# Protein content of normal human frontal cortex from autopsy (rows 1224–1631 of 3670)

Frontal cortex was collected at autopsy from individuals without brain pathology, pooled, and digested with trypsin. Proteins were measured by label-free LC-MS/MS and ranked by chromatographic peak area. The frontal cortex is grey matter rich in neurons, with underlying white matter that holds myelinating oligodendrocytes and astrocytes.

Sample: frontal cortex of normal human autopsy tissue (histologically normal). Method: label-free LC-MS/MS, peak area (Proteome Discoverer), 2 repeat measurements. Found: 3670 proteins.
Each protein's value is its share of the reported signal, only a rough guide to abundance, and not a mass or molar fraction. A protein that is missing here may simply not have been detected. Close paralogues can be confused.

PABPC4: 57 ppm; VARS1: 57 ppm; TARDBP: 57 ppm; SCARB2: 56 ppm; ATP6AP1: 56 ppm; CAPZA1: 56 ppm; CAB39L: 56 ppm; FKBP3: 56 ppm; AK5: 56 ppm; BCAP31: 56 ppm; PSMA8: 56 ppm; DIRAS2: 56 ppm; MARCKSL1: 56 ppm; RPL29: 56 ppm, detected in 1 of 2; CYTH1: 56 ppm; CYTH3: 56 ppm; CYTH2: 56 ppm; KIAA0513: 56 ppm; PEPD: 55 ppm.
ARHGEF11: 55 ppm; KLC2: 55 ppm; AKR1A1: 55 ppm; USP13: 55 ppm; DTNB: 55 ppm; ABLIM2: 55 ppm; HGS: 55 ppm; PTGR1: 55 ppm; KYAT1: 55 ppm; CD44: 54 ppm; VAT1L: 54 ppm; HINT2: 54 ppm; RHOT1: 54 ppm; STK39: 54 ppm; SYT5: 54 ppm, detected in 1 of 2; JPT1: 54 ppm; NDRG3: 54 ppm; UBQLN4: 54 ppm; PFDN6: 54 ppm.
ACO1: 54 ppm; CHL1: 54 ppm; LONP1: 53 ppm; ELAVL3: 53 ppm; PSMC1: 53 ppm; KTN1: 53 ppm; RPL31: 53 ppm; HSD17B10: 52 ppm; ACTR3B: 52 ppm; LRPPRC: 52 ppm; GIT1: 52 ppm; LRRC57: 52 ppm; TWF2: 52 ppm; CORO2B: 52 ppm; AGAP3: 52 ppm; KIF21A: 52 ppm; RPS14: 52 ppm; KHDRBS3: 52 ppm, detected in 1 of 2; LGALSL: 52 ppm.
MYO5B: 52 ppm; ANK1: 52 ppm; HOMER1: 51 ppm; KIF2A: 51 ppm; TPD52L2: 51 ppm, detected in 1 of 2; NLGN2: 51 ppm; SCN2A: 51 ppm; SUGT1: 51 ppm; RUFY2: 51 ppm, detected in 1 of 2; RUFY1: 51 ppm, detected in 1 of 2; MACROD1: 51 ppm; RPL32: 51 ppm; RAPGEF2: 51 ppm; LGI1: 50 ppm; RPS27A: 50 ppm; IGLL5: 50 ppm; DCLK2: 50 ppm; TSFM: 50 ppm; SEC23A: 50 ppm.
RPS6: 50 ppm; BCKDHA: 50 ppm; RPE: 50 ppm; RAPGEF6: 50 ppm; RPL18: 50 ppm; MAOA: 49 ppm; ITSN2: 49 ppm; MACF1: 49 ppm; PMP2: 49 ppm; IDH1: 49 ppm; KYAT3: 49 ppm; MMAB: 49 ppm; G6PD: 49 ppm; SEC14L2: 49 ppm; RPS13: 49 ppm; SEMA4D: 49 ppm; NCKAP1: 49 ppm; CLASP1: 49 ppm; TLN1: 49 ppm.
DYNC1LI1: 48 ppm; GSR: 48 ppm; DDX39A: 48 ppm; ELAVL1: 48 ppm; QKI: 48 ppm; LRP1: 48 ppm; ROGDI: 48 ppm; GSTT2B: 48 ppm; NQO2: 48 ppm; STXBP5: 48 ppm; ACAN: 48 ppm; RPL19: 48 ppm; PFDN1: 48 ppm, detected in 1 of 2; DDX39B: 48 ppm; PALM: 48 ppm; SPR: 48 ppm; FAM162A: 48 ppm; AP3M2: 48 ppm; ARHGDIB: 47 ppm.
ACSL4: 47 ppm; SFXN5: 47 ppm; KCTD12: 47 ppm; CORO1C: 47 ppm; OPALIN: 47 ppm; SLC7A5: 47 ppm; EIPR1: 47 ppm; SRSF7: 47 ppm; GGCT: 47 ppm; ATG7: 47 ppm; DTNA: 47 ppm; ATP2C1: 47 ppm, detected in 1 of 2; GPD1: 47 ppm; C1QBP: 47 ppm; CNTN2: 47 ppm; PCCA: 47 ppm; PBXIP1: 46 ppm; PIP5K1C: 46 ppm; SGIP1: 46 ppm.
NDUFA11: 46 ppm; ATP6AP2: 46 ppm; CSE1L: 46 ppm; GRIA2: 46 ppm; SCO1: 46 ppm, detected in 1 of 2; CHORDC1: 46 ppm; PITPNA: 46 ppm; MAP3K3: 46 ppm, detected in 1 of 2; TBC1D17: 46 ppm; MYH14: 46 ppm; KHDRBS1: 45 ppm; PSMD11: 45 ppm; GATD1: 45 ppm; ERC1: 45 ppm; ABRACL: 45 ppm; CAT: 45 ppm; NTRK2: 45 ppm; SRCIN1: 45 ppm; SPTBN4: 45 ppm.
GSS: 45 ppm; NIT1: 45 ppm; PSMC6: 45 ppm; DCXR: 44 ppm; GUK1: 44 ppm; PSMB5: 44 ppm; CRIM1: 44 ppm, detected in 1 of 2; DMTN: 44 ppm; RBMXL2: 44 ppm, detected in 1 of 2; SLC6A17: 44 ppm; ADAM12: 44 ppm, detected in 1 of 2; PCBP4: 44 ppm, detected in 1 of 2; RPL17: 44 ppm; PI4KA: 44 ppm; RPS27: 44 ppm; RPS27L: 44 ppm; CARM1: 44 ppm; GCLC: 44 ppm; SLC12A2: 44 ppm.
CAMK1D: 44 ppm; ILF3: 44 ppm; RPL24: 44 ppm; ABLIM1: 43 ppm; SNX12: 43 ppm; TKFC: 43 ppm; GPS1: 43 ppm; CAPN2: 43 ppm; MTCL3: 43 ppm; FYN: 43 ppm; ARPC5: 43 ppm; SRC: 43 ppm; PTGDS: 43 ppm; ASPA: 43 ppm; CTTN: 43 ppm; EPHB4: 43 ppm; EPHB2: 43 ppm; MMUT: 43 ppm; NDUFB5: 43 ppm.
VPS26B: 43 ppm; FXYD7: 42 ppm, detected in 1 of 2; EEA1: 42 ppm; PSMB4: 42 ppm; MECP2: 42 ppm; MGST1: 42 ppm; GIT2: 42 ppm; RUVBL1: 42 ppm; NAMPT: 42 ppm; COPS2: 42 ppm; YES1: 42 ppm; GRIA3: 42 ppm; GLTP: 42 ppm; COASY: 41 ppm; ACOT1: 41 ppm; RAB27B: 41 ppm, detected in 1 of 2; RTRAF: 41 ppm; RTCA: 41 ppm; REEP5: 41 ppm.
SORD: 41 ppm; DPP3: 41 ppm; MT-ATP8: 41 ppm; SORBS1: 41 ppm; NELL2: 41 ppm; RAD23B: 41 ppm; SBF1: 41 ppm; PSMC2: 41 ppm; BLVRB: 41 ppm; DYNLRB1: 41 ppm; CHGB: 40 ppm; RPS15A: 40 ppm; DCTN3: 40 ppm; ANKS1B: 40 ppm; RYR2: 40 ppm; EPRS1: 40 ppm; ESRP1: 40 ppm; ESRP2: 40 ppm; RPA2: 40 ppm.
RPS23: 40 ppm; PTPRS: 40 ppm; COA6: 40 ppm; TFAM: 40 ppm; ME3: 40 ppm; GCA: 40 ppm; SBDS: 40 ppm; PSMD4: 40 ppm; PSIP1: 40 ppm; ELAVL2: 40 ppm; PCM1: 40 ppm; CRTAC1: 39 ppm; DCTN4: 39 ppm; SURF4: 39 ppm; PALS2: 39 ppm; ANP32A: 39 ppm; PSMB3: 39 ppm; PSMA3: 39 ppm; SPARCL1: 39 ppm.
ILVBL: 39 ppm; CMAS: 39 ppm; NRXN3: 39 ppm; GRIA4: 39 ppm; SACM1L: 39 ppm; PLS3: 39 ppm; RPL34: 39 ppm; KARS1: 38 ppm; MFN2: 38 ppm; ATCAY: 38 ppm; ME2: 38 ppm; MAT1A: 38 ppm; DNAJB1: 38 ppm; TARS1: 38 ppm; AGL: 38 ppm; DNAJB2: 38 ppm; UBQLN1: 38 ppm; CDH13: 38 ppm; MADD: 38 ppm.
KCNA2: 38 ppm; RBX1: 38 ppm; COX20: 38 ppm, detected in 1 of 2; XPO1: 38 ppm; RPS6KA1: 38 ppm; MAP3K4: 38 ppm, detected in 1 of 2; SLC30A9: 38 ppm; HNRNPUL2: 38 ppm; CAPG: 38 ppm; KCNA1: 37 ppm; ATP6V0A4: 37 ppm, detected in 1 of 2; FAU: 37 ppm, detected in 1 of 2; NFS1: 37 ppm; LAMTOR1: 37 ppm; WDR44: 37 ppm; TIMM29: 37 ppm; PLPBP: 37 ppm; SOD2: 37 ppm; SEPTIN10: 37 ppm.
HMGCL: 37 ppm; RPS6KA2: 37 ppm; CHCHD3: 37 ppm; ITPKA: 37 ppm; IQSEC2: 37 ppm; CASK: 37 ppm; MLEC: 37 ppm; GSTT1: 37 ppm; FAM241B: 37 ppm, detected in 1 of 2; CTSB: 37 ppm; PDAP1: 37 ppm; PRNP: 37 ppm; LLGL1: 37 ppm; CTNNA1: 37 ppm; SCFD1: 37 ppm; YKT6: 36 ppm; FECH: 36 ppm; NAGK: 36 ppm; ARHGEF2: 36 ppm.
RALB: 36 ppm; ARFGAP1: 36 ppm; IVD: 36 ppm; IARS2: 36 ppm; AGK: 36 ppm; RPL38: 36 ppm; COPG1: 36 ppm; DNAJC25: 36 ppm; PPA2: 36 ppm; TMX3: 36 ppm; ARHGEF7: 36 ppm; RPS18: 36 ppm; NUDC: 36 ppm; CHGA: 36 ppm; HMOX2: 36 ppm; LAP3: 36 ppm; RPS26: 36 ppm; TK2: 36 ppm; PICK1: 36 ppm.
PLXNA4: 36 ppm; PSMC5: 35 ppm; PDE2A: 35 ppm; MYBBP1A: 35 ppm, detected in 1 of 2; RPS20: 35 ppm; CAST: 35 ppm; LCK: 35 ppm; WIPI2: 35 ppm; VPS26A: 35 ppm; PDHA2: 35 ppm, detected in 1 of 2; RCN1: 35 ppm; NRN1: 35 ppm; NAE1: 35 ppm; ANXA7: 35 ppm; AP1M1: 35 ppm; PPP2R5E: 35 ppm; RPL27: 35 ppm; PRKCSH: 35 ppm; LGALS3BP: 35 ppm.
CROCC: 35 ppm, detected in 1 of 2; NUDT4: 35 ppm; SIRPG: 35 ppm; MAPK9: 35 ppm; CLGN: 35 ppm, detected in 1 of 2; UPF1: 35 ppm; AIP: 35 ppm; PCYOX1L: 35 ppm; MTAP: 35 ppm; FGA: 35 ppm; ZFYVE21: 35 ppm; ERO1A: 35 ppm; CYB5R1: 35 ppm; NRXN1: 35 ppm; ARCN1: 35 ppm; SCG3: 35 ppm; KCNA4: 34 ppm; COQ3: 34 ppm; PRPSAP2: 34 ppm.
PA2G4: 34 ppm; ASS1: 34 ppm; DBNL: 34 ppm; PRKRA: 34 ppm; PTPN23: 34 ppm; BAIAP2: 34 ppm; CRK: 34 ppm; LSM3: 34 ppm; HCK: 34 ppm; LYN: 34 ppm; KIF7: 34 ppm; KIF27: 34 ppm; ANP32B: 34 ppm; CLIP2: 34 ppm; KIF1A: 34 ppm; DTD1: 34 ppm; PDIA4: 34 ppm; B3GLCT: 34 ppm; RASSF4: 34 ppm, detected in 1 of 2.
PLIN3: 34 ppm; ATAD3A: 34 ppm; VPS45: 34 ppm; GCDH: 34 ppm; ATG4B: 33 ppm; LRRC47: 33 ppm; ANLN: 33 ppm; GNG12: 33 ppm; FKBP8: 33 ppm; STOML2: 33 ppm; DNAJB4: 33 ppm; TRIM3: 33 ppm; ISCU: 33 ppm; PTPRD: 33 ppm; FARSA: 33 ppm; HIBCH: 33 ppm; ITPA: 33 ppm; RABGGTA: 33 ppm; GDAP1L1: 33 ppm.
EFHD1: 33 ppm; FMNL2: 33 ppm; COPS8: 33 ppm; VPS51: 33 ppm; ABI1: 33 ppm; C1QB: 33 ppm; SNRPD3: 33 ppm; MBOAT7: 33 ppm; SLC8A2: 33 ppm.